**PTPRA – Receptor-type tyrosine-protein phosphatase alpha, Cavia porcellus**

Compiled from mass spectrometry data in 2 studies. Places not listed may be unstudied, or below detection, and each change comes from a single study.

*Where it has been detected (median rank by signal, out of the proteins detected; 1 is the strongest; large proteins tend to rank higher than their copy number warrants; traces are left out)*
choroid; no. 1000 of 6700 (1 study)
retina; no. 1400 of 6600 (1 study)
sclera; no. 1800 of 6100 (1 study)

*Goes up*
aortic constriction plus isoproterenol heart failure vs sham control, in left ventricle free wall of guinea pig hearts: 1.3-fold (n=4)